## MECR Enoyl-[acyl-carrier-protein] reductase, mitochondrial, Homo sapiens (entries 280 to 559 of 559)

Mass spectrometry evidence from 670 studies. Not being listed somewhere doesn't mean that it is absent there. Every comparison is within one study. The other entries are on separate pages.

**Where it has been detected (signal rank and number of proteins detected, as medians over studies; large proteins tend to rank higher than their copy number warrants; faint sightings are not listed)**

- Caco-2 cells — no. 3500 of 7100 (2 studies, 2900 to 4100)
- HepG2 cells — no. 3700 of 7700 (13 studies, middle half 2500 to 4000)
- HT-29 cells — no. 4000 of 9100 (3 studies, 2800 to 4900)
- SH-SY5Y cells — no. 3900 of 8400 (9 studies, middle half 3700 to 4100)
- iPSC-derived neurons — no. 3500 of 6900 (3 studies, 3000 to 4600)
- glioblastoma cells — no. 3600 of 7200 (3 studies, 2400 to 5500)
- Panc-1 cells — no. 3600 of 7200 (4 studies, 2500 to 4500)
- SK-MEL-147 cells — no. 3800 of 8000 (1 study)
- pancreatic neuroendocrine neoplasm — no. 3500 of 7000 (1 study)
- RD cells — no. 3700 of 7700 (2 studies, 2200 to 5200)
- H1299 cells — no. 3700 of 7500 (2 studies, 3000 to 4400)
- umbilical vein endothelial cells — no. 3200 of 5600 (2 studies)
- blood platelets — no. 2700 of 4100 (1 study)
- brain organoids (Homo sapiens with Oropouche virus) — no. 3100 of 5200 (1 study)
- THP-1 cells — no. 3400 of 6100 (8 studies, middle half 2000 to 3500)
- cerebral organoids — no. 3600 of 6800 (4 studies, 1600 to 4800)
- A549-ACE2 cells — no. 3400 of 6300 (1 study)
- WM239A cells — no. 3700 of 7200 (1 study)
- liver metastasis — no. 3600 of 7000 (1 study)
- patient-derived glioblastoma cells — no. 2800 of 4100 (1 study)
- telencephalic organoids — no. 3300 of 5900 (1 study)
- A549-ACE2 cells (Homo sapiens with Severe acute respiratory syndrome coronavirus 2) — no. 3300 of 5700 (2 studies, 3100 to 3500)
- adrenal gland — no. 3600 of 6900 (2 studies, 2000 to 5200)
- A549 cells (Homo sapiens with Human adenovirus C serotype 5) — no. 3300 of 5600 (1 study)
- HEL92.1.7 cells — no. 3300 of 5800 (1 study)
- PLB-985 cells — no. 3400 of 5900 (1 study)
- fibroblasts — no. 3700 of 7200 (2 studies, 3300 to 4200)
- K562 cells — no. 3700 of 7100 (13 studies, middle half 2800 to 4100)
- osteoblasts — no. 3700 of 7100 (1 study)
- LS174T cells — no. 3400 of 6000 (1 study)
- HEK293A cells — no. 2900 of 4400 (1 study)
- cancer-associated fibroblasts — no. 3600 of 6700 (2 studies, 3600 to 3700)
- CD4+ CAR-T cells — no. 3200 of 5100 (1 study)
- VL-17A cells — no. 3500 of 6100 (1 study)
- MOLT-4 cells — no. 3500 of 6100 (1 study)
- aortic endothelial cells — no. 3500 of 6100 (2 studies, 2600 to 4400)
- medulloblastoma — no. 3900 of 7700 (2 studies, 3600 to 4200)
- MOLM-13 cells — no. 3400 of 5800 (3 studies, 2500 to 4900)
- induced pluripotent stem cells — no. 3900 of 7800 (9 studies, middle half 3700 to 4300)
- HCT116 cells — no. 3700 of 6700 (15 studies, middle half 3000 to 4100)
- BT-474 cells — no. 4000 of 8000 (2 studies, 3100 to 4900)
- SK-MEL-239 cells — no. 3100 of 4700 (1 study)
- A549 cells — no. 3900 of 7500 (12 studies, middle half 3300 to 4400)
- lung endothelial cells — no. 4100 of 8500 (1 study)
- NCI-H292 cells — no. 3500 of 6000 (1 study)
- mesenchymal stem cells — no. 3700 of 6900 (2 studies, 2900 to 4600)
- HFFF2 cells — no. 3700 of 6700 (1 study)
- brain microvascular endothelial cells — no. 3200 of 5100 (4 studies, 2400 to 3600)
- KURAMOCHI cells — no. 3200 of 5100 (1 study)
- SD-1 cells — no. 3400 of 5700 (1 study)
- 293T cells — no. 3900 of 7600 (1 study)
- OVSAHO cells — no. 3200 of 5000 (1 study)
- EA.hy926 cells — no. 4000 of 7900 (2 studies, 3600 to 4400)
- liver endothelial cells — no. 4100 of 8400 (1 study)
- neural progenitor cells — no. 3900 of 7500 (2 studies, 3400 to 4400)
- PL-21 cells — no. 3400 of 5700 (1 study)
- peripheral blood leukemia cells — no. 3400 of 5600 (3 studies, 3300 to 3800)
- 293T cells (Homo sapiens with Severe acute respiratory syndrome coronavirus 2) — no. 3900 of 7600 (1 study)
- lung microvascular endothelial cells — no. 3100 of 4600 (1 study)
- A375 cells — no. 4100 of 8000 (4 studies, 3200 to 5500)
- Huh7 cells (Homo sapiens with MERS coronavirus) — no. 3800 of 6900 (1 study)
- Hep3B2.1-7 cells — no. 3700 of 6600 (1 study)
- brain endothelial cells — no. 4200 of 8500 (1 study)
- BE(2)-C cells — no. 3900 of 7400 (1 study)
- embryoid bodies — no. 3900 of 7200 (1 study)
- aortic smooth muscle cells — no. 3300 of 5300 (1 study)
- JeKo-1 cells — no. 3400 of 5500 (1 study)
- Huh7 cells — no. 4000 of 7500 (8 studies, middle half 3700 to 5400)
- high-grade glioma — no. 3100 of 4600 (1 study)
- A549 cells (Homo sapiens with Simian adenovirus Y25 with Severe acute respiratory syndrome coronavirus 2) — no. 3700 of 6400 (1 study)
- CD34+ hematopoietic stem/progenitor cells — no. 3900 of 7000 (1 study)
- OVCAR-3 cells — no. 4300 of 8700 (2 studies, 3800 to 4800)
- kidney endothelial cells — no. 4300 of 8500 (1 study)
- dermal microvascular endothelial cells — no. 3700 of 6500 (1 study)
- cardiac endothelial cells — no. 4200 of 8400 (1 study)
- iPSC-derived cardiac cells — no. 3800 of 6800 (1 study)
- placenta barrier model — no. 3900 of 7000 (1 study)
- medulloblastoma tumor — no. 4200 of 8300 (1 study)
- hepatic stellate cells — no. 3700 of 6400 (1 study)
- cortical organoids — no. 3400 of 5500 (2 studies, 3400 to 3500)
- H460 cells — no. 3800 of 6500 (1 study)
- dermal fibroblasts — no. 3700 of 6200 (4 studies, 1100 to 4400)
- BT-549 cells — no. 4000 of 7200 (2 studies, 3400 to 4500)
- bronchial epithelial cells — no. 3500 of 5500 (1 study)
- HEK293 Flp-In cells — no. 4300 of 8400 (1 study)
- microglia — no. 4000 of 7200 (1 study)
- RKO cells — no. 4000 of 7300 (3 studies, 3200 to 4400)
- HPNE cells — no. 3300 of 4900 (1 study)
- PEO1 cells — no. 3700 of 6300 (1 study)
- exocrine pancreas — no. 3900 of 6700 (1 study)
- organotypic epidermis — no. 3900 of 6700 (1 study)
- SU.86.86 cells — no. 4200 of 7900 (1 study)
- DLD-1 cells — no. 4500 of 8900 (3 studies, 4300 to 4600)
- HMC3 cells — no. 4300 of 8100 (2 studies, 3400 to 5200)
- MCF-7 cells — no. 4200 of 7800 (10 studies, middle half 3000 to 4600)
- anterior lens capsule — no. 3500 of 5500 (1 study)
- naive T cells — no. 3500 of 5400 (1 study)
- colon mucosa — no. 3400 of 4900 (1 study)
- VCaP cells — no. 3800 of 6300 (2 studies, 3200 to 4500)
- U2OS cells — no. 4200 of 7500 (8 studies, middle half 3000 to 4700)
- HFFF2 cells (Homo sapiens with Human betaherpesvirus 5) — no. 4000 of 6800 (1 study)
- D283 Med cells — no. 4700 of 9600 (1 study)
- kidney tubules — no. 3400 of 5000 (1 study)
- GAMG cells — no. 3900 of 6600 (1 study)
- tumor — no. 3800 of 6200 (1 study)
- gingival fibroblasts (Homo sapiens with Human alphaherpesvirus 1) — no. 3500 of 5200 (1 study)
- NALM-6 cells — no. 4400 of 8100 (1 study)
- MCF7 and T47D cells — no. 4200 of 7400 (1 study)
- Caco-2 cells (Homo sapiens with Severe acute respiratory syndrome coronavirus 2) — no. 4200 of 7400 (1 study)
- hTERT RPE-1 cells — no. 4200 of 7100 (1 study)
- SEM cells — no. 4500 of 8100 (1 study)
- TT cells — no. 4500 of 8100 (1 study)
- bronchial epithelial cells (Homo sapiens with Severe acute respiratory syndrome-related coronavirus) — no. 3700 of 5400 (1 study)
- KM12L4a cells — no. 3700 of 5600 (1 study)
- OV231 cells — no. 4200 of 7200 (1 study)
- OCI-AML2 cells — no. 3900 of 6100 (1 study)
- A-498 cells — no. 4300 of 7400 (1 study)
- T-REx-293 cells — no. 4700 of 8900 (1 study)
- synovial fibroblasts — no. 3900 of 6000 (1 study)
- neurons — no. 3800 of 5800 (1 study)
- ovarian tumor — no. 4300 of 7300 (3 studies, 3600 to 4500)
- CD4+ T cells — no. 4400 of 7700 (1 study)
- UT-7 cells — no. 3900 of 5900 (1 study)
- bronchial epithelial cells (Homo sapiens with Severe acute respiratory syndrome coronavirus 2) — no. 3700 of 5400 (1 study)
- KG-1 cells — no. 3900 of 6000 (1 study)
- HPAC cells — no. 4000 of 6100 (1 study)
- testis — no. 3800 of 5700 (1 study)
- esophagus — no. 3900 of 6000 (1 study)
- GP2d cells — no. 4200 of 6700 (1 study)
- A549 cells (Homo sapiens with Severe acute respiratory syndrome coronavirus 2) — no. 3900 of 6000 (2 studies, 3000 to 4900)
- pancreatic islets — no. 3900 of 5800 (2 studies, 3200 to 4500)
- SKM-1 cells — no. 4000 of 6000 (1 study)
- KG-1a cells — no. 3900 of 6000 (1 study)
- blastocyst — no. 3900 of 5800 (1 study)
- endothelial colony forming cells — no. 4700 of 8300 (1 study)
- iPSC-derived neural cells — no. 4700 of 8300 (1 study)
- A2780 cells — no. 4500 of 7600 (2 studies, 3600 to 5400)
- A549-hACE2 cells — no. 4200 of 6700 (1 study)
- A549-ACE2 cells (Homo sapiens with Severe acute respiratory syndrome-related coronavirus) — no. 3900 of 5700 (1 study)
- memory T cells — no. 3800 of 5500 (1 study)
- SK-MEL-28 cells — no. 5400 of 11000 (1 study)
- A549-hACE2 cells (Homo sapiens with Severe acute respiratory syndrome coronavirus 2) — no. 4200 of 6700 (1 study)
- KYSE-270 cells — no. 4700 of 8300 (1 study)
- NB1 cells — no. 4800 of 8300 (2 studies, 4100 to 5500)
- articular chondrocytes — no. 4500 of 7200 (1 study)
- ARPE-19 cells — no. 4800 of 8300 (1 study)
- MEL202 R625G-DEG cells — no. 4700 of 7900 (1 study)
- MelJuSo cells — no. 4300 of 6700 (1 study)
- SIG-M5 cells — no. 4100 of 5800 (1 study)
- OV81.2 cells — no. 4500 of 7200 (1 study)
- AsPC-1 cells — no. 4400 of 6700 (1 study)
- SNU-423 cells — no. 4500 of 6600 (1 study)
- MDA-MB-468 cells — no. 5800 of 11000 (1 study)
- breast — no. 4800 of 7300 (1 study)
- SW1990 cells — no. 4800 of 7000 (1 study)
- HFFF-TERT fibroblasts (Homo sapiens with human cytomegalovirus) — no. 4900 of 7300 (1 study)
- cholangiocytes — no. 5000 of 7500 (1 study)
- 1321N1 cells — no. 6200 of 11000 (1 study)
- KCNR cells — no. 5600 of 8700 (1 study)
- iPSC-derived neuronal cells — no. 5200 of 7600 (1 study)
- RC-K8 cells — no. 5400 of 7800 (1 study)
- lentoid bodies — no. 5700 of 8700 (1 study)
- OCI-Ly1 cells — no. 5500 of 7900 (1 study)

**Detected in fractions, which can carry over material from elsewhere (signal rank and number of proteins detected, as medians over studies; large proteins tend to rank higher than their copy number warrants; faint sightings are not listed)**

- HEK293T cells, mitochondria — no. 610 of 2700 (2 studies, 590 to 630)
- iPSC-derived cardiac fibroblast matrix, decellularized extracellular matrix — no. 1300 of 5700 (1 study)
- PC-3 cells, membranes — no. 1300 of 4600 (1 study)
- IMR-90 cells, soluble fraction — no. 1700 of 7100 (1 study)
- HEK293 cells, mitochondria — no. 1500 of 5200 (2 studies, 970 to 2000)
- glioblastoma cells, mitochondria-associated membranes — no. 1800 of 7500 (1 study)

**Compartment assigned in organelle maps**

- mitochondrion — U2OS cells, NCI-H1975 cells, NCI-H2009 cells, Flp-In 293 cells, MRC-5 cells, fibroblasts, liver, HEK293 cells, SGBS adipocytes, THP-1 cells, iNeurons, A549 cells

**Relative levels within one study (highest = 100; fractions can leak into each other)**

- HCC1569 cells 100, HCC70 cells 74, SK-BR-3 cells 63, HCC1937 cells 60, down to HCC1187 cells 45
- HCC2157 cells 100, HCC1937 cells 94, SUM185PE cells 83, MDA-MB-231 cells 73, down to MDA-MB-468 cells 50
- hepatocytes 100, Kupffer cells 38, liver sinusoidal endothelial cells 25, hepatic stellate cells 23
- HT-29 cells 100, RKO cells 55, induced pluripotent stem cells 47
- HL-60 cells 100, Kasumi-1 cells 87, ME-1 cells 71, THP-1 cells 66, down to MM6 cells 22
- ALL-PO cells 100, COG-LL-355h cells 81, MHH-CALL-4 cells 76, LC4-1 cells 74, down to COG-LL-402h cells 41
- TT cells 100, SU.86.86 cells 91, KYSE-270 cells 69, COR-L24 cells 35
- SK-N-AS cells 100, Jurkat cells 85, HEK293T cells 76, CAL-33 cells 43
- adipocytes 100, white adipose tissue 68, stromal vascular fraction 41
- HEK293T cells 100, HCT116 cells 84, RPE1 cells 78, U2OS cells 55
- SNU-387 cells 100, HuH-6 cells 94, HepG2 cells 85, HuH-1 cells 75, down to PLC/PRF/5 cells 16
- K562 cells 100, LPS141 cells 66, NCI-H2030 cells 56, NCI-H1975 cells 53, down to SK-MEL-147 cells 32
- Panc 10.05 cells 100, MIA PaCa-2 cells 65, HPAC cells 40, AsPC-1 cells 31, down to SW1990 cells 22
- LNCaP cells 100, Jurkat cells 16, RKO cells 10, GAMG cells 7, down to U2OS cells 1
- SNU-387 cells 100, Huh-6 cells 95, HepG2 cells 86, HuH-1 cells 77, down to PH5CM-LTb1 cells 10
- astrocytes 100, GIN8 cells 81, GIN31 cells 61, GIN28 cells 48
- astrocytes membranes 100, GIN8 cells membranes 68, GIN28 cells membranes 48, GIN31 cells membranes 48
- fractions of neural stem cells: nucleus 100, whole 32, cytosol 26
- fractions of HEK293T cells: SEC61b-positive ER membrane vesicles 100, whole 88, microsomes 27
- fractions of MDA-MB-231 cells: motile vesicles 100, blebbisomes 45, large extracellular vesicles 27, small extracellular vesicles 7

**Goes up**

- human 1BR3-hTERT immortalized fibroblasts | 6 Gy irradiation (48 h) vs untreated, in PBRM1 knockout cells | 1.4-fold (n=2)
- human 22Rv1 prostate cancer cells | PeS-9 (4 µM, 4 h) vs DMSO vehicle | 1.6-fold (n=3)
- 10-week cortical organoids differentiated from human induced pluripotent stem cells vs human induced pluripotent stem cells (UCLiOO017-A-1 line) | cortical organoids (IDMA medium) vs undifferentiated iPSCs | 3.7-fold (n=3)
- 10-week cortical organoids differentiated from human induced pluripotent stem cells vs human induced pluripotent stem cells (UCLiOO017-A-1 line) | cortical organoids (BrainPhys medium) vs undifferentiated iPSCs | 3.4-fold (n=3)
- cultured human cells | STM METTL3 inhibitor vs DMSO | 1.6-fold (n=4)
- human neocortex-derived neuroepithelial stem cell cultures | 120 days of differentiation vs undifferentiated stem cells | 3-fold (n=2)
- adipocytes differentiated in culture from stromal vascular fraction cells of human subcutaneous adipose tissue | rosiglitazone vs solvent control | 2.9-fold (n=7)
- embryoid bodies differentiated from human H9 embryonic stem cells vs human H9 embryonic stem cells | embryoid body differentiation vs undifferentiated stem cells | 1.4-fold (n=3)
- embryoid bodies differentiated from human HS980 embryonic stem cells vs human HS980 embryonic stem cells | embryoid body differentiation vs undifferentiated stem cells | 1.5-fold (n=3)
- laser-microdissected epithelial cells from human fallopian tube lesions and high-grade serous carcinoma | STIL vs FOXJ1-negative epithelium | 1.8-fold (n=8)
- human HEK293 wild-type cells | hypoxia (1% O2, 1 week) vs normoxia (21% O2) | 1.6-fold (n=3)
- human HEK293T cells | NDUFAF4 knockout vs wild type | 1.5-fold (n=3)
- human HL-60 acute myeloid leukemia cells | venetoclax-azacitidine resistant subline vs parental | 1.8-fold (n=4)
- human HMC3 microglial cells | narciclasine (24 h) vs DMSO | 1.8-fold (n=3)
- human HMC3 microglial cells | Torin2 (24 h) vs DMSO | 2.1-fold (n=3)
- human HT29 colorectal cancer cells | PHD2 and GSTP1 double knockout vs control | 1.7-fold (n=3)
- human imBMEP-A immortalized bone marrow erythroid progenitor cells | day 7 vs day 0 of differentiation | 2-fold (n=8)
- proliferative early-passage human IMR90 lung fibroblasts | Inflachromene (5 days) vs untreated | 1.5-fold (n=3)
- induced hepatocytes differentiated from human iPSCs in culture vs human induced pluripotent stem cells | induced hepatocytes vs iPSCs, both control | 1.9-fold (n=5)
- human hiPSC-derived Ngn2-induced neurons vs human hiPSCs | Ngn2-induced neurons (18 days) vs hiPSCs | 2.7-fold (n=2)
- H9 human embryonic stem cells differentiating into induced neurons by NGN2 induction | day 2 vs day 0 of neuronal differentiation | 1.5-fold (n=2)
- H9 human embryonic stem cells differentiating into induced neurons by NGN2 induction | day 4 vs day 0 of neuronal differentiation | 1.8-fold (n=2)
- H9 human embryonic stem cells differentiating into induced neurons by NGN2 induction | day 6 vs day 0 of neuronal differentiation | 1.5-fold (n=2)
- H9 human embryonic stem cells differentiating into induced neurons by NGN2 induction | day 8 vs day 0 of neuronal differentiation | 1.9-fold (n=2); this study has 2 more such comparisons
- human iPSC-derived NGN2-induced glial-free excitatory neurons (igNeurons) differentiated from iPSCs | 9 days of differentiation vs undifferentiated iPSCs | 2.6-fold (n=3)
- human iPSC-derived NGN2-induced glial-free excitatory neurons (igNeurons) differentiated from iPSCs | day 40 neurons vs undifferentiated iPSCs | 5.2-fold (n=3)
- human iPSC-derived cells carrying doxycycline-inducible NGN2, cultured feeder-free | day 7 of neuronal induction vs undifferentiated iPSCs | 2.2-fold (n=3)
- human iPSC-derived cells carrying doxycycline-inducible NGN2, cultured feeder-free | day 14 of neuronal induction vs undifferentiated iPSCs | 2.5-fold (n=3)
- human iPSC-derived cardiomyocytes | day 60 vs day 5 of maturation, cTnC D65A mutant | 2.1-fold (n=3)
- human induced pluripotent stem cells differentiated into keratinocytes in culture | day 17 of differentiation vs day 0 | 2.2-fold (n=5)
- human KOLF2.1J iPSCs differentiated into neurons in culture | day 3 of neuronal differentiation vs undifferentiated iPSCs | 1.8-fold (n=5)
- human KOLF2.1J iPSCs differentiated into neurons in culture | day 7 of neuronal differentiation vs undifferentiated iPSCs | 2.1-fold (n=5)
- human KOLF2.1J iPSCs differentiated into neurons in culture | day 10 of neuronal differentiation vs undifferentiated iPSCs | 2.2-fold (n=5)
- human KOLF2.1J iPSCs differentiated into neurons in culture | day 14 of neuronal differentiation vs undifferentiated iPSCs | 3.7-fold (n=5); this study has 2 more such comparisons
- human K562 cells with SNORD127 gene inactivated | PMA vs untreated, in SNORD127-inactivated cells | 2.4-fold (n=3)
- human K562 cells with SNORD98 gene inactivated | PMA vs untreated, in SNORD98-inactivated cells | 1.6-fold (n=4)
- human K562 cells with SNORD91A gene inactivated | PMA vs untreated, in SNORD91A-inactivated cells | 2.5-fold (n=4)
- human K562 chronic myeloid leukemia cells and their imatinib-resistant derivative ImR | imatinib-resistant ImR vs parental K562, both drug-free | 1.6-fold (n=4)
- immortalized human KM155C25 skeletal muscle satellite cells | differentiation day 2 (48 h) vs proliferating myoblasts (day -1) | 1.3-fold (n=3)
- immortalized human KM155C25 skeletal muscle satellite cells | differentiation day 3 (72 h) vs proliferating myoblasts (day -1) | 1.3-fold (n=3)
- immortalized human KM155C25 skeletal muscle satellite cells | differentiation day 4 (96 h) vs proliferating myoblasts (day -1) | 1.4-fold (n=3)
- human LNCaP prostate cancer cells vs human RWPE-1 benign prostate epithelial cells | LNCaP prostate cancer cells vs benign RWPE-1 cells, both in MEM | 2.1-fold (n=3)
- human LNCaP cells | compound T (48 h) vs DMSO | 1.6-fold (n=3)
- human MM.1S multiple myeloma cells | E14 (1 µM, 18 h) vs DMSO | 1.9-fold (n=4)
- human OMM2.5 uveal melanoma cells expressing Cas9 with a doxycycline-inducible CDS2 sgRNA | doxycycline-induced CDS2 knockout vs DMSO vehicle | 1.5-fold (n=3)
- human OV231 ovarian cancer cells | wheldone (1 µM, 24 h) vs DMSO | 1.6-fold (n=3)
- pancreatic cells differentiated in vitro from human embryonic stem cell line HUES8 | day 59 duct-like organoids vs day 13 pancreatic progenitors | 1.4-fold (n=3)
- human PaTu-8988T pancreatic cancer cells | 5 uM brequinar (24 h) vs DMSO | 1.3-fold (n=3)
- human SH-SY5Y neuroblastoma cells | retinoic acid in 10% FBS for 6 days vs undifferentiated | 1.6-fold (n=3)
- human SH-SY5Y neuroblastoma cells | differentiation for 10 days vs undifferentiated, wild type | 2.2-fold (n=3)
- vastus lateralis muscle biopsies of sedentary adults with overweight or obesity | 8 weeks of endurance training (resting biopsy) vs baseline resting | 1.6-fold (n=25)
- human SW620 colorectal adenocarcinoma cells vs human SW480 colorectal adenocarcinoma cells | SW620 vs SW480 cells | 1.6-fold (n=3)
- human THP-1 cells | Semliki Forest virus infection vs mock | 2.2-fold (n=4)
- PMA-differentiated human THP-1 macrophages | MVA infection (12 h) vs mock-infected (12 h) | 1.4-fold (n=2)
- PMA-differentiated human THP-1 macrophages | MVA infection with cytosine arabinoside (12 h) vs mock-infected (12 h) | 1.4-fold (n=2)
- PMA-differentiated human THP-1 macrophages vs human THP-1 cells | PMA-differentiated M0 macrophages vs undifferentiated THP-1 monocytes | 1.9-fold (n=3)
- human WaGa Merkel cell carcinoma cells | TA shRNA knockdown vs no knockdown, both with doxycycline for 9 days | 2.1-fold (n=3)
- human WaGa Merkel cell carcinoma cells | TA shRNA knockdown vs wild type (10 days) | 1.6-fold (n=3)

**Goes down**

- human acute myeloid leukaemia cells | TGS1 knockdown vs control shRNA | 1.5-fold (n=3)
- primary B cells isolated from human peripheral blood and cultured | EBV infection (2 days) vs uninfected | 1.3-fold (n=3)
- human neural stem cells differentiated in culture for 14 days vs human neural stem cells in culture | 14 days of differentiation (PBS) vs undifferentiated | 1.7-fold (n=3)
- human HCT116 colorectal cancer cells | BRG1 knockout after 8 months vs early time point | 1.4-fold (n=2)
- human FreeStyle 293-F (HEK293) suspension cells | AAV5 triple transfection (72 h) vs mock transfection | 1.5-fold (n=3)
- human HEK293T cells | chronic heat stress 39 °C for 4 days vs 37 °C, wild type | 1.6-fold (n=3)
- immature hepatocytes (day 16 of differentiation) derived from human embryonic stem cells | HNF4A DNA-binding domain deletion vs wild type, at day 16 | quantified only in Day 16 WT (n=4)
- human jejunal enteroids derived from adult stem cells | basal-out suspension culture vs Matrigel culture, both in differentiation medium for 6 days | 2-fold (n=4)
- human jejunal enteroids derived from adult stem cells | apical-out suspension culture vs Matrigel culture, both in differentiation medium for 6 days | 5.8-fold (n=4)
- human K029A melanoma cells | chronic BRAF-inhibitor resistant vs parental, both DMSO-treated | 1.4-fold (n=3)
- formalin-fixed paraffin-embedded liver tissue from patients with hepatocellular carcinoma | lymphocyte-rich hepatocellular carcinoma vs adjacent normal tissue | 1.6-fold (n=13)
- neurons differentiated from human pluripotent stem cells | fragile X syndrome vs control | 1.6-fold (n=4)
- human induced pluripotent stem cell-derived retinal pigment epithelium monolayers | 48 h after enzymatic dissociation vs undissociated monolayer | 1.3-fold (n=3)
- human RPE1 cells arrested in G1 with palbociclib | palbociclib alone (enlarged) vs palbociclib plus Torin1 for 6 days | 1.7-fold (n=3)
- culture supernatant of human THP-1 cells | TNF plus cycloheximide (24 h) vs before treatment | 1.7-fold (n=4)

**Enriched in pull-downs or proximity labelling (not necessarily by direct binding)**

- streptavidin pull-downs of biotin-labelled proteins from human HEK293 cells expressing mitochondrial matrix-targeted APEX2 | MTS-APEX2 labelling pull-down vs negative control | quantified only in MTS-APEX2 (n=3)
- antibody-guided proximity-labeling pull-downs from human HEK293T cells | anti-SSBP1 antibody vs control IgG | quantified only in SSBP1 antibody (n=3)
- antibody-guided proximity-labeling pull-downs from human HEK293T cells | anti-TOMM20 antibody vs control IgG | 77-fold (n=3)
- streptavidin pull-downs of cell-surface proximity-labelled human MEL562 melanoma cells | TLR7 probe vs IgG control | quantified only in TLR7 probe (n=3)

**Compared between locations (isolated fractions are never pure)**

- Homo sapiens | primary adipocytes vs stromal vascular fraction | 2.3-fold higher (n=7)
- Homo sapiens CD4+ T cells | membrane/organelle fraction vs cytosol, resting cells | 5.3-fold higher (n=3)
- Homo sapiens | foreskin fibroblasts vs H9 embryonic stem cells | 1.4-fold higher (n=3)
- Homo sapiens | foreskin fibroblasts vs HS980 embryonic stem cells | 1.6-fold higher (n=3)
- human HEK293T cells expressing cleavable epitope-tagged SEC61b | microsomes vs cell lysate | 3.4-fold lower (n=3)
- Homo sapiens | hepatic stellate cells vs hepatocytes | 4.2-fold lower (n=3)
- Homo sapiens | HepG2 cells vs PH5CH hepatocytes | 3.4-fold higher (n=3)
- Homo sapiens | HT-29 cells vs iPSCs | 2.1-fold higher (n=3)
- Homo sapiens | liver sinusoidal endothelial cells vs hepatocytes | 3.9-fold lower (n=3)
- extracellular vesicles from human MDA-MB-231 breast cancer cells | MoVes vs small EVs | 16-fold higher (n=3)
- human neural stem cells | nucleus vs whole cell input | 3.1-fold higher (n=4)
- human neural stem cells | nucleus vs cytosol | 3.8-fold higher (n=4)
- Homo sapiens | whole adipose tissue vs stromal vascular fraction | 1.7-fold higher (n=7)